**UBQLN4 (Ubiquilin 4) in Gallus gallus [A0A1D5P624]**

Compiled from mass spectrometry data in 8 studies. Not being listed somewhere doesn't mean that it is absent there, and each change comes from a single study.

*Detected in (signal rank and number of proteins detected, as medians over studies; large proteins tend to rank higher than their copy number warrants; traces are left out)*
* midbrain; no. 730 of 5800 (1 study)
* DT40 cells; no. 1200 of 5100 (2 studies, 1000 to 1500)
* brain; no. 1400 of 6300 (1 study)
* embryonic fibroblasts; no. 1400 of 2300 (1 study)
* chondrogenic micromass culture; no. 2600 of 5900 (1 study)
* bursa of Fabricius (Gallus gallus with Reticuloendotheliosis virus); no. 2600 of 5600 (1 study)
* liver; no. 3500 of 5300 (1 study)

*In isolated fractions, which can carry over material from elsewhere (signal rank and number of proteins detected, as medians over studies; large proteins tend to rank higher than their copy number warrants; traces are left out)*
* DT40 cells, chromatin; no. 1100 of 4200 (1 study)